Proteome changes after FLCN knockout in human RPTEC/TERT1 renal proximal tubule cells

Three independent CRISPR/Cas9 FLCN-knockout clones of human RPTEC/TERT1 proximal tubular epithelial cells, all made on a TP53-knockout background, are compared with FLCN-intact lines (parental, Cas9-carrying and TP53-knockout). Folliculin (FLCN) forms a complex that activates the lysosomal GTPases RagC/RagD so that mTORC1 can phosphorylate and retain TFEB and TFE3 in the cytoplasm. Loss of FLCN lets these transcription factors enter the nucleus and induce lysosomal and autophagy genes; germline FLCN mutations cause Birt–Hogg–Dubé syndrome.

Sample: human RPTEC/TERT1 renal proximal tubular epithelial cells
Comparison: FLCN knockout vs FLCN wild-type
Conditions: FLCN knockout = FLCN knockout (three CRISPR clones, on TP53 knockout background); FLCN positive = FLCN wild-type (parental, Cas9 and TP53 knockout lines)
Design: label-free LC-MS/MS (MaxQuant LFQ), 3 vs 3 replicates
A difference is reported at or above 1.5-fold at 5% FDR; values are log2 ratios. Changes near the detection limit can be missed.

Of 2485 proteins tested, 124 were higher and 67 lower in “FLCN knockout” than in “FLCN positive”.

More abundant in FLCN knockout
symbol	description	log2_ratio
LCP1	Plastin-2	+4.3
AK5	Adenylate kinase isoenzyme 5	+3.6
MYO18A	Unconventional myosin-XVIIIa	+3.5
ATP6V0A1	V-type proton ATPase 116 kDa subunit a 1	+2.5
VAC14	Protein VAC14 homolog	+2.4
RRAGC/RRAGD	Ras-related GTP-binding protein C	+2.1
VAT1	Synaptic vesicle membrane protein VAT-1 homolog	+1.9
ASAH1	Acid ceramidase	+1.8
BLVRB	Flavin reductase (NADPH)	+1.7
SQSTM1	Sequestosome-1	+1.7
GNPDA1	Glucosamine-6-phosphate deaminase 1	+1.6
POR	NADPH--cytochrome P450 reductase	+1.6
GSTO1	Glutathione S-transferase omega-1	+1.6
SOD2	Superoxide dismutase [Mn], mitochondrial	+1.6
TPP1	Tripeptidyl-peptidase 1	+1.5
HSDL2	Hydroxysteroid dehydrogenase-like protein 2	+1.4
CPD	Carboxypeptidase D	+1.4
PLAUR	Urokinase plasminogen activator surface receptor	+1.4
NIBAN1	Protein Niban 1	+1.4
SHMT1	Serine hydroxymethyltransferase, cytosolic	+1.4
PEPD	Xaa-Pro dipeptidase	+1.3
CSTB	Cystatin-B	+1.3
SEC22B	Vesicle-trafficking protein SEC22b	+1.2
STAT1	Signal transducer and activator of transcription 1-alpha/beta	+1.2
OAT	Ornithine aminotransferase, mitochondrial	+1.2
SOAT1	Sterol O-acyltransferase 1	+1.2
IFI16/PYHIN1	Gamma-interferon-inducible protein 16	+1.2
RAB32/RAB38	Ras-related protein Rab-32	+1.1
TJP2	Tight junction protein 2	+1.1
GSTK1	Glutathione S-transferase kappa 1	+1.1
EPS15L1	Epidermal growth factor receptor substrate 15-like 1	+1.1
RPS6KA3/RPS6KA6	Ribosomal protein S6 kinase alpha-3	+1.1
HMOX2	Heme oxygenase 2	+1.1
GRN	Progranulin	+1.1
HMGA2	High mobility group protein HMGI-C	+1.1
ENO2/ENO3	Gamma-enolase	+1.1
SPAG9/MAPK8IP3	C-Jun-amino-terminal kinase-interacting protein 4	+1.1
HAGH	Hydroxyacylglutathione hydrolase, mitochondrial	+1.1
ABRACL	Costars family protein ABRACL	+1.1
TFRC	Transferrin receptor protein 1	+1.1
PPIF	Peptidyl-prolyl cis-trans isomerase F, mitochondrial	+1.0
ARHGEF2	Rho guanine nucleotide exchange factor 2	+1.0
TBC1D2	TBC1 domain family member 2A	+1.0
HKDC1	Hexokinase HKDC1	+1.0
AKR1B1	Aldo-keto reductase family 1 member B1	+1.0
PLOD3	Multifunctional procollagen lysine hydroxylase and glycosyltransferase LH3	+1.0
NAMPT	Nicotinamide phosphoribosyltransferase	+1.0
OPTN	Optineurin	+1.0
BCAR1	Breast cancer anti-estrogen resistance protein 1	+1.0
ACAT1	Acetyl-CoA acetyltransferase, mitochondrial	+1.0
CALU	Calumenin	+1.0
GFPT1/GFPT2	Glutamine--fructose-6-phosphate aminotransferase [isomerizing] 1	+1.0
CTSA	Lysosomal protective protein	+0.9
GIPC1/GIPC3	PDZ domain-containing protein GIPC1	+0.9
NENF	Neudesin	+0.9
NAPG	Gamma-soluble NSF attachment protein	+0.9
DUSP3	Dual specificity protein phosphatase 3	+0.9
TXN	Thioredoxin	+0.9
PAFAH1B3	Platelet-activating factor acetylhydrolase IB subunit alpha1	+0.9
MAP2K2	Dual specificity mitogen-activated protein kinase kinase 2	+0.9
ACOT7	Cytosolic acyl coenzyme A thioester hydrolase	+0.9
CASP4/CASP5	Caspase-4	+0.9
PRKAR1A	cAMP-dependent protein kinase type I-alpha regulatory subunit	+0.8
HEXB	Beta-hexosaminidase subunit beta	+0.8
SWAP70	Switch-associated protein 70	+0.8
OSTF1	Osteoclast-stimulating factor 1	+0.8
IGF2BP3/IGF2BP1	Insulin-like growth factor 2 mRNA-binding protein 3	+0.8
CBR3	Carbonyl reductase [NADPH] 3	+0.8
PIP4K2C	Phosphatidylinositol 5-phosphate 4-kinase type-2 gamma	+0.8
OSBPL9	Oxysterol-binding protein-related protein 9	+0.8
RRAS2	Ras-related protein R-Ras2	+0.8
CORO1B	Coronin-1B	+0.8
STAM	Signal transducing adapter molecule 1	+0.8
ECI2	Enoyl-CoA delta isomerase 2	+0.8
VAPA	Vesicle-associated membrane protein-associated protein A	+0.8
GLRX3	Glutaredoxin-3	+0.8
SCRN1	Secernin-1	+0.7
RHEB	GTP-binding protein Rheb	+0.7
EPS15	Epidermal growth factor receptor substrate 15	+0.7
TMEM43	Transmembrane protein 43	+0.7
RAB7A	Ras-related protein Rab-7a	+0.7
ATP6V0D1	V-type proton ATPase subunit d 1	+0.7
BCAP31	B-cell receptor-associated protein 31	+0.7
VAMP3/VAMP2	Vesicle-associated membrane protein 3	+0.7
NPC2	NPC intracellular cholesterol transporter 2	+0.7
PTPN1	Tyrosine-protein phosphatase non-receptor type 1	+0.7
NAGK	N-acetyl-D-glucosamine kinase	+0.7
SBDS	Ribosome maturation protein SBDS	+0.7
SOD1	Superoxide dismutase [Cu-Zn]	+0.7
NAPA/NAPB	Alpha-soluble NSF attachment protein	+0.7
TTC9C	Tetratricopeptide repeat protein 9C	+0.6
KLC2	Kinesin light chain 2	+0.6
STX7	Syntaxin-7	+0.6
TOMM40	Mitochondrial import receptor subunit TOM40 homolog	+0.6
PRKCSH	Glucosidase 2 subunit beta	+0.6
SLC25A6	ADP/ATP translocase 3	+0.6
CPOX	Oxygen-dependent coproporphyrinogen-III oxidase, mitochondrial	+0.6
ESYT2	Extended synaptotagmin-2	+0.6

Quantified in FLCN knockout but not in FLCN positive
gene_name	name	replicates_detected
QPRT	Nicotinate-nucleotide pyrophosphorylase [carboxylating]	3/3
DOCK9	Dedicator of cytokinesis protein 9	3/3
CRYAB	Alpha-crystallin B chain	3/3
CARS2	Probable cysteine--tRNA ligase, mitochondrial	3/3
CLIP2	CAP-Gly domain-containing linker protein 2	3/3
SNX8	Sorting nexin-8	3/3
MAP2K3/MAP2K6	Dual specificity mitogen-activated protein kinase kinase 3	3/3
CYRIA	CYFIP-related Rac1 interactor A	3/3
MVD	Diphosphomevalonate decarboxylase	3/3
STK26/STK25	Serine/threonine-protein kinase 26	3/3
ARMC6	Armadillo repeat-containing protein 6	3/3
COA6	Cytochrome c oxidase assembly factor 6 homolog	3/3
HAUS6	HAUS augmin-like complex subunit 6	3/3
SCRN2	Secernin-2	3/3
IFIT3	Interferon-induced protein with tetratricopeptide repeats 3	3/3
UAP1L1	UDP-N-acetylhexosamine pyrophosphorylase-like protein 1	3/3
GULP1	PTB domain-containing engulfment adapter protein 1	3/3
FKBP9	Peptidyl-prolyl cis-trans isomerase FKBP9	3/3
CMAS	N-acylneuraminate cytidylyltransferase	3/3
APIP	Methylthioribulose-1-phosphate dehydratase	3/3
GNG5	Guanine nucleotide-binding protein G(I)/G(S)/G(O) subunit gamma-5	3/3
CD109	CD109 antigen	3/3
LRPAP1	Alpha-2-macroglobulin receptor-associated protein	3/3
STRN4	Striatin-4	3/3
GBA1	Lysosomal acid glucosylceramidase	3/3
NIF3L1	NIF3-like protein 1	3/3

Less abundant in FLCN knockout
symbol	protein_name	log2_ratio
PALLD/MYPN	Palladin	-3.9
ANPEP	Aminopeptidase N	-1.8
FKBP10	Peptidyl-prolyl cis-trans isomerase FKBP10	-1.7
CRIP2	Cysteine-rich protein 2	-1.7
TPM1	Tropomyosin alpha-1 chain	-1.7
DPYSL3/DPYS	Dihydropyrimidinase-related protein 3	-1.6
PDLIM7	PDZ and LIM domain protein 7	-1.6
WDHD1	WD repeat and HMG-box DNA-binding protein 1	-1.5
PLOD2	Procollagen-lysine,2-oxoglutarate 5-dioxygenase 2	-1.3
TUBA4A	Tubulin alpha-4A chain	-1.3
LAMA5	Laminin subunit alpha-5	-1.3
SMARCC1	SWI/SNF complex subunit SMARCC1	-1.2
RPS27L	Ribosomal protein eS27-like	-1.2
DUT	Deoxyuridine 5'-triphosphate nucleotidohydrolase, mitochondrial	-1.2
DBN1	Drebrin	-1.2
ERAP1	Endoplasmic reticulum aminopeptidase 1	-1.2
FERMT2	Fermitin family homolog 2	-1.2
RASA1	Ras GTPase-activating protein 1	-1.1
MYCBP	c-Myc-binding protein	-1.1
MTHFD1L	Monofunctional C1-tetrahydrofolate synthase, mitochondrial	-1.1
H1-1	Histone H1.1	-1.1
COL4A2	Collagen alpha-2(IV) chain	-1.0
PDLIM5	PDZ and LIM domain protein 5	-1.0
CDKN2AIP	CDKN2A-interacting protein	-1.0
P4HA2	Prolyl 4-hydroxylase subunit alpha-2	-1.0
CBX5	Chromobox protein homolog 5	-1.0
METAP1	Methionine aminopeptidase 1	-1.0
YY1/YY2	Transcriptional repressor protein YY1	-0.9
OCIAD1	OCIA domain-containing protein 1	-0.9
GLRX5	Glutaredoxin-related protein 5, mitochondrial	-0.9
CTBP1	C-terminal-binding protein 1	-0.8
IPO4	Importin-4	-0.8
KANK2	KN motif and ankyrin repeat domain-containing protein 2	-0.8
CCAR2	Cell cycle and apoptosis regulator protein 2	-0.8
FUBP1	Far upstream element-binding protein 1	-0.8
EIF4E	Eukaryotic translation initiation factor 4E	-0.8
H2AZ2/H2AZ1	Histone H2A.V	-0.8
SCFD1	Sec1 family domain-containing protein 1	-0.8
PSME2	Proteasome activator complex subunit 2	-0.8
ADNP	Activity-dependent neuroprotector homeobox protein	-0.8
TCEA1/TCEA2	Transcription elongation factor A protein 1	-0.8
ATP5PO	ATP synthase peripheral stalk subunit OSCP, mitochondrial	-0.8
ADD1	Alpha-adducin	-0.8
BOP1	Ribosome biogenesis protein BOP1	-0.8
CD2AP	CD2-associated protein	-0.7
PAICS	Bifunctional phosphoribosylaminoimidazole carboxylase/phosphoribosylaminoimidazole succinocarboxamide synthetase	-0.7
GSTP1	Glutathione S-transferase P	-0.7
H1-5	Histone H1.5	-0.7
FKBP3	Peptidyl-prolyl cis-trans isomerase FKBP3	-0.7
WARS1	Tryptophan--tRNA ligase, cytoplasmic	-0.7
TICAM2/TMED7	TIR domain-containing adapter molecule 2	-0.7
ATP5MG	ATP synthase F(0) complex subunit g, mitochondrial	-0.7
ABCE1	ATP-binding cassette sub-family E member 1	-0.7
BZW1	eIF5-mimic protein 2	-0.7
UGDH	UDP-glucose 6-dehydrogenase	-0.7
H1-2	Histone H1.2	-0.7
PTK2	Focal adhesion kinase 1	-0.6
GEMIN5	Gem-associated protein 5	-0.6
PCNP	PEST proteolytic signal-containing nuclear protein	-0.6
SEC23A	Protein transport protein Sec23A	-0.6
DLST	Dihydrolipoyllysine-residue succinyltransferase component of 2-oxoglutarate dehydrogenase complex, mitochondrial	-0.6
APEX1	DNA repair nuclease/redox regulator APEX1	-0.6
ATP5PB	ATP synthase peripheral stalk subunit b, mitochondrial	-0.6
VIM/DES/PRPH/…	Vimentin	-0.6
WDR1	WD repeat-containing protein 1	-0.6
YTHDF3	YTH domain-containing family protein 3	-0.6
DPYSL2	Dihydropyrimidinase-related protein 2	-0.6

Several raised proteins are lysosomal or autophagy-related and belong to the TFEB/TFE3 programme, including the V-ATPase subunit ATP6V0A1, acid ceramidase, tripeptidyl-peptidase 1, sequestosome-1, VAC14 and RRAGC/RRAGD, consistent with activation of these factors after FLCN loss. Interferon-linked proteins (STAT1, IFI16, caspase-4) and antioxidant enzymes such as SOD2 and GSTO1 are also higher. Lower proteins include actin-binding and adhesion components (palladin, tropomyosin alpha-1, PDLIM5/7, kindlin-2) and extracellular matrix or collagen-processing proteins; the knockouts are separate single-cell clones, so some large individual changes may partly reflect clonal variation.